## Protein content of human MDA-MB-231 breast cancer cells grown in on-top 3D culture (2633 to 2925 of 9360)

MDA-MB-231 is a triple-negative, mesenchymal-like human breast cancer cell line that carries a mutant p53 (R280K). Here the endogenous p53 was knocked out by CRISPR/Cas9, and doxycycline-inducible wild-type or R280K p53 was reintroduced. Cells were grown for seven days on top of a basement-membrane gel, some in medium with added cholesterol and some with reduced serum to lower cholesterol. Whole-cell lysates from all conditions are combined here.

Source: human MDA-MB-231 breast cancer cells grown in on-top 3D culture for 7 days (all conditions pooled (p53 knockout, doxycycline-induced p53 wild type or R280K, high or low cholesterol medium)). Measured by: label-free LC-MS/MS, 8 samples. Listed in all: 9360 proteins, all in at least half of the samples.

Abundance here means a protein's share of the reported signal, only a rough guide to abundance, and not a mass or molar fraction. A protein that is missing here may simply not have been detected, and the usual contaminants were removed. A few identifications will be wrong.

| rank | symbol | protein id | description | amount (ppm) |
| --- | --- | --- | --- | --- |
| 2633 | ELP1 | O95163 | Elongator complex protein 1 | 44 |
| 2634 | UBXN7 | O94888 | UBX domain-containing protein 7 | 44 |
| 2635 | CDK5RAP3 | Q96JB5 | CDK5 regulatory subunit-associated protein 3 | 44 |
| 2636 | ASMTL | O95671 | Probable bifunctional dTTP/UTP pyrophosphatase/methyltransferase protein | 44 |
| 2637 | TK1 | P04183 | Thymidine kinase, cytosolic | 44 |
| 2638 | ELP3 | Q9H9T3 | Elongator complex protein 3 | 44 |
| 2639 | CDA | P32320 | Cytidine deaminase | 44 |
| 2640 | RB1 | P06400 | Retinoblastoma-associated protein | 44 |
| 2641 | DCTN3 | O75935 | Dynactin subunit 3 | 44 |
| 2642 | SMARCD2 | Q92925 | SWI/SNF-related matrix-associated actin-dependent regulator of chromatin subfamily D member 2 | 44 |
| 2643 | NCK1 | P16333 | SH2/SH3 adapter protein NCK1 | 44 |
| 2644 | MINPP1 | Q9UNW1 | Multiple inositol polyphosphate phosphatase 1 | 44 |
| 2645 | LSG1 | Q9H089 | Large subunit GTPase 1 homolog | 44 |
| 2646 | TRIP13 | Q15645 | Pachytene checkpoint protein 2 homolog | 44 |
| 2647 | GRWD1 | Q9BQ67 | Glutamate-rich WD repeat-containing protein 1 | 44 |
| 2648 | NECTIN2 | Q92692 | Nectin-2 | 44 |
| 2649 | MAGED2 | Q9UNF1 | Melanoma-associated antigen D2 | 44 |
| 2650 | SRGAP2 | O75044 | SLIT-ROBO Rho GTPase-activating protein 2 | 43 |
| 2651 | MRPS28 | Q9Y2Q9 | Small ribosomal subunit protein bS1m | 43 |
| 2652 | DRAP1 | Q14919 | Dr1-associated corepressor | 43 |
| 2653 | ALDH4A1 | P30038 | Delta-1-pyrroline-5-carboxylate dehydrogenase, mitochondrial | 43 |
| 2654 | GNPAT | O15228 | Dihydroxyacetone phosphate acyltransferase | 43 |
| 2655 | TCEA1 | P23193 | Transcription elongation factor A protein 1 | 43 |
| 2656 | SLAIN2 | Q9P270 | SLAIN motif-containing protein 2 | 43 |
| 2657 | CD82 | P27701 | CD82 antigen | 43 |
| 2658 | PPP1R8 | Q12972 | Nuclear inhibitor of protein phosphatase 1 | 43 |
| 2659 | CFL2 | Q9Y281 | Cofilin-2 | 43 |
| 2660 | PLS1 | Q14651 | Plastin-1 | 43 |
| 2661 | ELOVL1 | Q9BW60 | Very long chain fatty acid elongase 1 | 43 |
| 2662 | GNL1 | P36915 | Guanine nucleotide-binding protein-like 1 | 43 |
| 2663 | PACS1 | Q6VY07 | Phosphofurin acidic cluster sorting protein 1 | 43 |
| 2664 | HAGH | Q16775 | Hydroxyacylglutathione hydrolase, mitochondrial | 43 |
| 2665 | STAM | Q92783 | Signal transducing adapter molecule 1 | 43 |
| 2666 | PRPS2 | P11908 | Ribose-phosphate pyrophosphokinase 2 | 43 |
| 2667 | AFG2A | Q8NB90 | ATPase family gene 2 protein homolog A | 43 |
| 2668 | NOM1 | Q5C9Z4 | Nucleolar MIF4G domain-containing protein 1 | 43 |
| 2669 | KIF23 | Q02241 | Kinesin-like protein KIF23 | 43 |
| 2670 | RAB5B | P61020 | Ras-related protein Rab-5B | 43 |
| 2671 | MPHOSPH10 | O00566 | U3 small nucleolar ribonucleoprotein protein MPP10 | 43 |
| 2672 | TRIM26 | Q12899 | Tripartite motif-containing protein 26 | 43 |
| 2673 | OCLN | Q16625 | Occludin | 43 |
| 2674 | TAP1 | Q03518 | Antigen peptide transporter 1 | 43 |
| 2675 | AGPAT1 | Q99943 | 1-acyl-sn-glycerol-3-phosphate acyltransferase alpha | 43 |
| 2676 | PPFIBP1 | Q86W92 | Liprin-beta-1 | 43 |
| 2677 | AP3S1 | Q92572 | AP-3 complex subunit sigma-1 | 43 |
| 2678 | FKBP8 | Q14318 | Peptidyl-prolyl cis-trans isomerase FKBP8 | 43 |
| 2679 | MRPS10 | P82664 | Small ribosomal subunit protein uS10m | 43 |
| 2680 | PANK4 | Q9NVE7 | 4'-phosphopantetheine phosphatase | 43 |
| 2681 | MRPS35 | P82673 | Small ribosomal subunit protein mS35 | 43 |
| 2682 | ACOT13 | Q9NPJ3 | Acyl-coenzyme A thioesterase 13 | 43 |
| 2683 | LSM6 | P62312 | U6 snRNA-associated Sm-like protein LSm6 | 43 |
| 2684 | DLGAP5 | Q15398 | Disks large-associated protein 5 | 43 |
| 2685 | NDUFB3 | O43676 | NADH dehydrogenase [ubiquinone] 1 beta subcomplex subunit 3 | 43 |
| 2686 | F11R | Q9Y624 | Junctional adhesion molecule A | 43 |
| 2687 | DERA | Q9Y315 | Deoxyribose-phosphate aldolase | 43 |
| 2688 | TRIM4 | Q9C037 | E3 ubiquitin-protein ligase TRIM4 | 43 |
| 2689 | RPL19 | P84098 | Large ribosomal subunit protein eL19 | 43 |
| 2690 | SNX18 | Q96RF0 | Sorting nexin-18 | 43 |
| 2691 | NAGLU | P54802 | Alpha-N-acetylglucosaminidase | 42 |
| 2692 | CSK | P41240 | Tyrosine-protein kinase CSK | 42 |
| 2693 | POLR1E | Q9GZS1 | DNA-directed RNA polymerase I subunit RPA49 | 42 |
| 2694 | SLMAP | Q14BN4 | Sarcolemmal membrane-associated protein | 42 |
| 2695 | TNPO2 | O14787 | Transportin-2 | 42 |
| 2696 | ZC3H4 | Q9UPT8 | Zinc finger CCCH domain-containing protein 4 | 42 |
| 2697 | GLRX | P35754 | Glutaredoxin-1 | 42 |
| 2698 | DHX37 | Q8IY37 | Probable ATP-dependent RNA helicase DHX37 | 42 |
| 2699 | SLC37A4 | O43826 | Glucose-6-phosphate exchanger SLC37A4 | 42 |
| 2700 | FYTTD1 | Q96QD9 | UAP56-interacting factor | 42 |
| 2701 | CEP152 | O94986 | Centrosomal protein of 152 kDa | 42 |
| 2702 | OSBPL9 | Q96SU4 | Oxysterol-binding protein-related protein 9 | 42 |
| 2703 | USP48 | Q86UV5 | Ubiquitin carboxyl-terminal hydrolase 48 | 42 |
| 2704 | STX4 | Q12846 | Syntaxin-4 | 42 |
| 2705 | MGME1 | Q9BQP7 | Mitochondrial genome maintenance exonuclease 1 | 42 |
| 2706 | GTPBP10 | A4D1E9 | GTP-binding protein 10 | 42 |
| 2707 | DNAJB6 | O75190 | DnaJ homolog subfamily B member 6 | 42 |
| 2708 | SHC1 | P29353 | SHC-transforming protein 1 | 42 |
| 2709 | ABCC4 | O15439 | ATP-binding cassette sub-family C member 4 | 42 |
| 2710 | NEDD9 | Q14511 | Enhancer of filamentation 1 | 42 |
| 2711 | DNAJB12 | Q9NXW2 | DnaJ homolog subfamily B member 12 | 42 |
| 2712 | OSGEP | Q9NPF4 | tRNA N6-adenosine threonylcarbamoyltransferase | 42 |
| 2713 | IWS1 | Q96ST2 | Protein IWS1 homolog | 42 |
| 2714 | AATF | Q9NY61 | Protein AATF | 42 |
| 2715 | CDKN2AIP | Q9NXV6 | CDKN2A-interacting protein | 42 |
| 2716 | DSG2 | Q14126 | Desmoglein-2 | 42 |
| 2717 | ELMOD2 | Q8IZ81 | ELMO domain-containing protein 2 | 42 |
| 2718 | KAT7 | O95251 | Histone acetyltransferase KAT7 | 42 |
| 2719 | MYO3B | Q8WXR4 | Myosin-IIIb | 42 |
| 2720 | GRN | P28799 | Progranulin | 42 |
| 2721 | PFDN1 | O60925 | Prefoldin subunit 1 | 42 |
| 2722 | ATAD2 | Q6PL18 | ATPase family AAA domain-containing protein 2 | 42 |
| 2723 | STK3 | Q13188 | Serine/threonine-protein kinase 3 | 42 |
| 2724 | MPHOSPH6 | Q99547 | M-phase phosphoprotein 6 | 42 |
| 2725 | MVD | P53602 | Diphosphomevalonate decarboxylase | 42 |
| 2726 | RUNX2 | Q13950 | Runt-related transcription factor 2 | 42 |
| 2727 | HACD3 | Q9P035 | Very-long-chain (3R)-3-hydroxyacyl-CoA dehydratase 3 | 42 |
| 2728 | BCAR3 | O75815 | Breast cancer anti-estrogen resistance protein 3 | 42 |
| 2729 | TUBGCP3 | Q96CW5 | Gamma-tubulin complex component 3 | 42 |
| 2730 | AIFM2 | Q9BRQ8 | Ferroptosis suppressor protein 1 | 41 |
| 2731 | STK39 | Q9UEW8 | STE20/SPS1-related proline-alanine-rich protein kinase | 41 |
| 2732 | CTSC | P53634 | Dipeptidyl peptidase 1 | 41 |
| 2733 | C11orf68 | Q9H3H3 | UPF0696 protein C11orf68 | 41 |
| 2734 | ANAPC1 | Q9H1A4 | Anaphase-promoting complex subunit 1 | 41 |
| 2735 | STXBP1 | P61764 | Syntaxin-binding protein 1 | 41 |
| 2736 | ANO6 | Q4KMQ2 | Anoctamin-6 | 41 |
| 2737 | TRIM33 | Q9UPN9 | E3 ubiquitin-protein ligase TRIM33 | 41 |
| 2738 | ZNF598 | Q86UK7 | E3 ubiquitin-protein ligase ZNF598 | 41 |
| 2739 | NAA50 | Q9GZZ1 | N-alpha-acetyltransferase 50 | 41 |
| 2740 | ARFGEF2 | Q9Y6D5 | Brefeldin A-inhibited guanine nucleotide-exchange protein 2 | 41 |
| 2741 | SLC25A20 | O43772 | Mitochondrial carnitine/acylcarnitine carrier protein | 41 |
| 2742 | GCNT1 | Q02742 | Beta-1,3-galactosyl-O-glycosyl-glycoprotein beta-1,6-N-acetylglucosaminyltransferase | 41 |
| 2743 | ITPK1 | Q13572 | Inositol-tetrakisphosphate 1-kinase | 41 |
| 2744 | EHHADH | Q08426 | Peroxisomal bifunctional enzyme | 41 |
| 2745 | FARS2 | O95363 | Phenylalanine--tRNA ligase, mitochondrial | 41 |
| 2746 | GLA | P06280 | Alpha-galactosidase A | 41 |
| 2747 | NEXN | Q0ZGT2 | Nexilin | 41 |
| 2748 | MAPK3 | P27361 | Mitogen-activated protein kinase 3 | 41 |
| 2749 | MARK2 | Q7KZI7 | Serine/threonine-protein kinase MARK2 | 41 |
| 2750 | VPS13A | Q96RL7 | Intermembrane lipid transfer protein VPS13A | 41 |
| 2751 | BBS1 | Q8NFJ9 | BBSome complex member BBS1 | 41 |
| 2752 | TRIR | Q9BQ61 | Telomerase RNA component interacting RNase | 41 |
| 2753 | IL18 | Q14116 | Interleukin-18 | 41 |
| 2754 | PPFIA3 | O75145 | Liprin-alpha-3 | 41 |
| 2755 | FAT1 | Q14517 | Protocadherin Fat 1 | 41 |
| 2756 | ALG1 | Q9BT22 | Chitobiosyldiphosphodolichol beta-mannosyltransferase | 41 |
| 2757 | LSM14B | Q9BX40 | Protein LSM14 homolog B | 41 |
| 2758 | MTA1 | Q13330 | Metastasis-associated protein MTA1 | 41 |
| 2759 | ERCC2 | P18074 | General transcription and DNA repair factor IIH helicase subunit XPD | 41 |
| 2760 | MRPS17 | Q9Y2R5 | Small ribosomal subunit protein uS17m | 41 |
| 2761 | CLMN | Q96JQ2 | Calmin | 41 |
| 2762 | MAN1B1 | Q9UKM7 | Endoplasmic reticulum mannosyl-oligosaccharide 1,2-alpha-mannosidase | 41 |
| 2763 | NGDN | Q8NEJ9 | Neuroguidin | 41 |
| 2764 | FNDC3A | Q9Y2H6 | Fibronectin type-III domain-containing protein 3A | 41 |
| 2765 | POLD2 | P49005 | DNA polymerase delta subunit 2 | 41 |
| 2766 | PLCG1 | P19174 | 1-phosphatidylinositol 4,5-bisphosphate phosphodiesterase gamma-1 | 41 |
| 2767 | GTF2F2 | P13984 | General transcription factor IIF subunit 2 | 41 |
| 2768 | CFDP1 | Q9UEE9 | Craniofacial development protein 1 | 41 |
| 2769 | UQCC2 | Q9BRT2 | Ubiquinol-cytochrome c reductase complex assembly factor 2 | 41 |
| 2770 | PSMB10 | P40306 | Proteasome subunit beta type-10 | 41 |
| 2771 | ASPSCR1 | Q9BZE9 | Tether containing UBX domain for GLUT4 | 41 |
| 2772 | CDK18 | Q07002 | Cyclin-dependent kinase 18 | 40 |
| 2773 | IRF2BP2 | Q7Z5L9 | Interferon regulatory factor 2-binding protein 2 | 40 |
| 2774 | UBXN4 | Q92575 | UBX domain-containing protein 4 | 40 |
| 2775 | AK6 | Q9Y3D8 | Adenylate kinase isoenzyme 6 | 40 |
| 2776 | RRP8 | O43159 | Ribosomal RNA-processing protein 8 | 40 |
| 2777 | CREG1 | O75629 | Protein CREG1 | 40 |
| 2778 | EPN1 | Q9Y6I3 | Epsin-1 | 40 |
| 2779 | MRPL48 | Q96GC5 | Large ribosomal subunit protein mL48 | 40 |
| 2780 | RBM47 | A0AV96 | RNA-binding protein 47 | 40 |
| 2781 | RABGAP1 | Q9Y3P9 | Rab GTPase-activating protein 1 | 40 |
| 2782 | GNPNAT1 | Q96EK6 | Glucosamine 6-phosphate N-acetyltransferase | 40 |
| 2783 | MRPL23 | Q16540 | Large ribosomal subunit protein uL23m | 40 |
| 2784 | KDM4A | O75164 | Lysine-specific demethylase 4A | 40 |
| 2785 | HAT1 | O14929 | Histone acetyltransferase type B catalytic subunit | 40 |
| 2786 | GRB2 | P62993 | Growth factor receptor-bound protein 2 | 40 |
| 2787 | BAZ2A | Q9UIF9 | Bromodomain adjacent to zinc finger domain protein 2A | 40 |
| 2788 | SPCS1 | Q9Y6A9 | Signal peptidase complex subunit 1 | 40 |
| 2789 | EXOC8 | Q8IYI6 | Exocyst complex component 8 | 40 |
| 2790 | RARS2 | Q5T160 | Probable arginine--tRNA ligase, mitochondrial | 40 |
| 2791 | BAIAP2L1 | Q9UHR4 | BAR/IMD domain-containing adapter protein 2-like 1 | 40 |
| 2792 | CHCHD2 | Q9Y6H1 | Coiled-coil-helix-coiled-coil-helix domain-containing protein 2 | 40 |
| 2793 | ENDOG | Q14249 | Endonuclease G, mitochondrial | 40 |
| 2794 | METAP1 | P53582 | Methionine aminopeptidase 1 | 40 |
| 2795 | SEC24A | O95486 | Protein transport protein Sec24A | 40 |
| 2796 | RRP15 | Q9Y3B9 | RRP15-like protein | 40 |
| 2797 | PDXDC1 | Q6P996 | Pyridoxal-dependent decarboxylase domain-containing protein 1 | 40 |
| 2798 | PEG10 | Q86TG7 | Retrotransposon-derived protein PEG10 | 40 |
| 2799 | GUK1 | Q16774 | Guanylate kinase | 40 |
| 2800 | EXOSC4 | Q9NPD3 | Exosome complex component RRP41 | 40 |
| 2801 | TMED4 | Q7Z7H5 | Transmembrane emp24 domain-containing protein 4 | 40 |
| 2802 | POLR1G | O15446 | DNA-directed RNA polymerase I subunit RPA34 | 40 |
| 2803 | RBM26 | Q5T8P6 | RNA-binding protein 26 | 40 |
| 2804 | SFSWAP | Q12872 | Splicing factor, suppressor of white-apricot homolog | 40 |
| 2805 | MRPS2 | Q9Y399 | Small ribosomal subunit protein uS2m | 40 |
| 2806 | GMPPA | Q96IJ6 | Mannose-1-phosphate guanylyltransferase regulatory subunit alpha | 40 |
| 2807 | SETD3 | Q86TU7 | Actin-histidine N-methyltransferase | 40 |
| 2808 | SUGP2 | Q8IX01 | SURP and G-patch domain-containing protein 2 | 40 |
| 2809 | PALS2 | Q9NZW5 | Protein PALS2 | 40 |
| 2810 | RBM6 | P78332 | RNA-binding protein 6 | 39 |
| 2811 | SFXN2 | Q96NB2 | Sideroflexin-2 | 39 |
| 2812 | SRSF11 | Q05519 | Serine/arginine-rich splicing factor 11 | 39 |
| 2813 | LRRC8A | Q8IWT6 | Volume-regulated anion channel subunit LRRC8A | 39 |
| 2814 | LPP | Q93052 | Lipoma-preferred partner | 39 |
| 2815 | TAOK3 | Q9H2K8 | Serine/threonine-protein kinase TAO3 | 39 |
| 2816 | PPIL4 | Q8WUA2 | Peptidyl-prolyl cis-trans isomerase-like 4 | 39 |
| 2817 | SPTLC1 | O15269 | Serine palmitoyltransferase 1 | 39 |
| 2818 | FOXK1 | P85037 | Forkhead box protein K1 | 39 |
| 2819 | DHX38 | Q92620 | Pre-mRNA-splicing factor ATP-dependent RNA helicase PRP16 | 39 |
| 2820 | RANBP9 | Q96S59 | Ran-binding protein 9 | 39 |
| 2821 | MYO5A | Q9Y4I1 | Unconventional myosin-Va | 39 |
| 2822 | AGPAT3 | Q9NRZ7 | 1-acyl-sn-glycerol-3-phosphate acyltransferase gamma | 39 |
| 2823 | UBAP2L | Q14157 | Ubiquitin-associated protein 2-like | 39 |
| 2824 | LYPLAL1 | Q5VWZ2 | Lysophospholipase-like protein 1 | 39 |
| 2825 | RHOT2 | Q8IXI1 | Mitochondrial Rho GTPase 2 | 39 |
| 2826 | PRPF38A | Q8NAV1 | Pre-mRNA-splicing factor 38A | 39 |
| 2827 | TTC19 | Q6DKK2 | Tetratricopeptide repeat protein 19, mitochondrial | 39 |
| 2828 | CCN2 | P29279 | CCN family member 2 | 39 |
| 2829 | SORBS2 | O94875 | Sorbin and SH3 domain-containing protein 2 | 39 |
| 2830 | HERC2 | O95714 | E3 ubiquitin-protein ligase HERC2 | 39 |
| 2831 | ANKRD17 | O75179 | Ankyrin repeat domain-containing protein 17 | 39 |
| 2832 | DCAF7 | P61962 | DDB1- and CUL4-associated factor 7 | 39 |
| 2833 | GCA | P28676 | Grancalcin | 39 |
| 2834 | TK2 | O00142 | Thymidine kinase 2, mitochondrial | 39 |
| 2835 | HS2ST1 | Q7LGA3 | Heparan sulfate 2-O-sulfotransferase 1 | 39 |
| 2836 | TFB2M | Q9H5Q4 | Dimethyladenosine transferase 2, mitochondrial | 39 |
| 2837 | NTPCR | Q9BSD7 | Cancer-related nucleoside-triphosphatase | 39 |
| 2838 | RBPJ | Q06330 | Recombining binding protein suppressor of hairless | 39 |
| 2839 | RTN3 | O95197 | Reticulon-3 | 39 |
| 2840 | EHD3 | Q9NZN3 | EH domain-containing protein 3 | 39 |
| 2841 | ALG9 | Q9H6U8 | Alpha-1,2-mannosyltransferase ALG9 | 39 |
| 2842 | SLC26A2 | P50443 | Sulfate transporter | 39 |
| 2843 | POLG | P54098 | DNA polymerase subunit gamma-1 | 39 |
| 2844 | HYPK | Q9NX55 | Huntingtin-interacting protein K | 39 |
| 2845 | IGFBP4 | P22692 | Insulin-like growth factor-binding protein 4 | 39 |
| 2846 | DENND4C | Q5VZ89 | DENN domain-containing protein 4C | 39 |
| 2847 | CBL | P22681 | E3 ubiquitin-protein ligase CBL | 38 |
| 2848 | TRAPPC4 | Q9Y296 | Trafficking protein particle complex subunit 4 | 38 |
| 2849 | SBF1 | O95248 | Myotubularin-related protein 5 | 38 |
| 2850 | ATP6V1G1 | O75348 | V-type proton ATPase subunit G 1 | 38 |
| 2851 | DIS3L2 | Q8IYB7 | DIS3-like exonuclease 2 | 38 |
| 2852 | SPART | Q8N0X7 | Spartin | 38 |
| 2853 | NME7 | Q9Y5B8 | Nucleoside diphosphate kinase homolog 7 | 38 |
| 2854 | SORCS2 | Q96PQ0 | VPS10 domain-containing receptor SorCS2 | 38 |
| 2855 | TMEM30A | Q9NV96 | Cell cycle control protein 50A | 38 |
| 2856 | RABL6 | Q3YEC7 | Rab-like protein 6 | 38 |
| 2857 | ZFPL1 | O95159 | Zinc finger protein-like 1 | 38 |
| 2858 | MYEF2 | Q9P2K5 | Myelin expression factor 2 | 38 |
| 2859 | ARL6IP6 | Q8N6S5 | ADP-ribosylation factor-like protein 6-interacting protein 6 | 38 |
| 2860 | INTS11 | Q5TA45 | Integrator complex subunit 11 | 38 |
| 2861 | PSIP1 | O75475 | PC4 and SFRS1-interacting protein | 38 |
| 2862 | VMA21 | Q3ZAQ7 | Vacuolar ATPase assembly integral membrane protein VMA21 | 38 |
| 2863 | AHR | P35869 | Aryl hydrocarbon receptor | 38 |
| 2864 | MRPL20 | Q9BYC9 | Large ribosomal subunit protein bL20m | 38 |
| 2865 | TBC1D9B | Q66K14 | TBC1 domain family member 9B | 38 |
| 2866 | PEX19 | P40855 | Peroxisomal biogenesis factor 19 | 38 |
| 2867 | EIF2B2 | P49770 | Translation initiation factor eIF2B subunit beta | 38 |
| 2868 | EIF1B | O60739 | Eukaryotic translation initiation factor 1b | 38 |
| 2869 | MTPAP | Q9NVV4 | Poly(A) RNA polymerase, mitochondrial | 38 |
| 2870 | MAD2L1 | Q13257 | Mitotic spindle assembly checkpoint protein MAD2A | 38 |
| 2871 | OAS3 | Q9Y6K5 | 2'-5'-oligoadenylate synthase 3 | 38 |
| 2872 | APOL2 | Q9BQE5 | Apolipoprotein L2 | 38 |
| 2873 | SNX4 | O95219 | Sorting nexin-4 | 38 |
| 2874 | COL6A1 | P12109 | Collagen alpha-1(VI) chain | 38 |
| 2875 | CRK | P46108 | Adapter molecule crk | 38 |
| 2876 | SLC27A1 | Q6PCB7 | Long-chain fatty acid transport protein 1 | 38 |
| 2877 | NOL9 | Q5SY16 | Polynucleotide 5'-hydroxyl-kinase NOL9 | 38 |
| 2878 | ATP6V1E1 | P36543 | V-type proton ATPase subunit E 1 | 38 |
| 2879 | PHF6 | Q8IWS0 | PHD finger protein 6 | 38 |
| 2880 | CLU | P10909 | Clusterin | 38 |
| 2881 | CLIC6 | Q96NY7 | Chloride intracellular channel protein 6 | 38 |
| 2882 | PAXBP1 | Q9Y5B6 | PAX3- and PAX7-binding protein 1 | 38 |
| 2883 | METTL3 | Q86U44 | N(6)-adenosine-methyltransferase catalytic subunit METTL3 | 38 |
| 2884 | NDC80 | O14777 | Kinetochore protein NDC80 homolog | 38 |
| 2885 | EIF2B1 | Q14232 | Translation initiation factor eIF2B subunit alpha | 38 |
| 2886 | WDR6 | Q9NNW5 | tRNA (34-2'-O)-methyltransferase regulator WDR6 | 37 |
| 2887 | SCAMP3 | O14828 | Secretory carrier-associated membrane protein 3 | 37 |
| 2888 | TJAP1 | Q5JTD0 | Tight junction-associated protein 1 | 37 |
| 2889 | KIF20B | Q96Q89 | Kinesin-like protein KIF20B | 37 |
| 2890 | SPINT2 | O43291 | Kunitz-type protease inhibitor 2 | 37 |
| 2891 | DNAJC19 | Q96DA6 | Mitochondrial import inner membrane translocase subunit TIM14 | 37 |
| 2892 | NACC1 | Q96RE7 | Nucleus accumbens-associated protein 1 | 37 |
| 2893 | NIPSNAP2 | O75323 | Protein NipSnap homolog 2 | 37 |
| 2894 | DNAAF5 | Q86Y56 | Dynein axonemal assembly factor 5 | 37 |
| 2895 | ABI1 | Q8IZP0 | Abl interactor 1 | 37 |
| 2896 | RPP38 | P78345 | Ribonuclease P protein subunit p38 | 37 |
| 2897 | SPECC1L | Q69YQ0 | Cytospin-A | 37 |
| 2898 | RDH13 | Q8NBN7 | Retinol dehydrogenase 13 | 37 |
| 2899 | TACSTD2 | P09758 | Tumor-associated calcium signal transducer 2 | 37 |
| 2900 | SUGP1 | Q8IWZ8 | SURP and G-patch domain-containing protein 1 | 37 |
| 2901 | ASL | P04424 | Argininosuccinate lyase | 37 |
| 2902 | EIF2AK4 | Q9P2K8 | eIF-2-alpha kinase GCN2 | 37 |
| 2903 | ATR | Q13535 | Serine/threonine-protein kinase ATR | 37 |
| 2904 | RUSF1 | Q96GQ5 | RUS family member 1 | 37 |
| 2905 | PIN4 | Q9Y237 | Peptidyl-prolyl cis-trans isomerase NIMA-interacting 4 | 37 |
| 2906 | RBBP6 | Q7Z6E9 | E3 ubiquitin-protein ligase RBBP6 | 37 |
| 2907 | IFT25 | Q9Y547 | Intraflagellar transport protein 25 homolog | 37 |
| 2908 | ATG2A | Q2TAZ0 | Autophagy-related protein 2 homolog A | 37 |
| 2909 | LANCL1 | O43813 | Glutathione S-transferase LANCL1 | 37 |
| 2910 | PPIP5K2 | O43314 | Inositol hexakisphosphate and diphosphoinositol-pentakisphosphate kinase 2 | 37 |
| 2911 | PUDP | Q08623 | Pseudouridine-5'-phosphatase | 37 |
| 2912 | VPS51 | Q9UID3 | Vacuolar protein sorting-associated protein 51 homolog | 37 |
| 2913 | MAP2K4 | P45985 | Dual specificity mitogen-activated protein kinase kinase 4 | 37 |
| 2914 | QRICH1 | Q2TAL8 | Transcriptional regulator QRICH1 | 37 |
| 2915 | LUC7L3 | O95232 | Luc7-like protein 3 | 37 |
| 2916 | PTGR1 | Q14914 | Prostaglandin reductase 1 | 37 |
| 2917 | ABHD14B | Q96IU4 | Putative protein-lysine deacylase ABHD14B | 37 |
| 2918 | WASL | O00401 | Actin nucleation-promoting factor WASL | 37 |
| 2919 | LANCL2 | Q9NS86 | LanC-like protein 2 | 37 |
| 2920 | UPP1 | Q16831 | Uridine phosphorylase 1 | 37 |
| 2921 | BRK1 | Q8WUW1 | Protein BRICK1 | 37 |
| 2922 | TWF2 | Q6IBS0 | Twinfilin-2 | 37 |
| 2923 | HMBS | P08397 | Porphobilinogen deaminase | 37 |
| 2924 | POFUT2 | Q9Y2G5 | GDP-fucose protein O-fucosyltransferase 2 | 37 |
| 2925 | HNRNPLL | Q8WVV9 | Heterogeneous nuclear ribonucleoprotein L-like | 37 |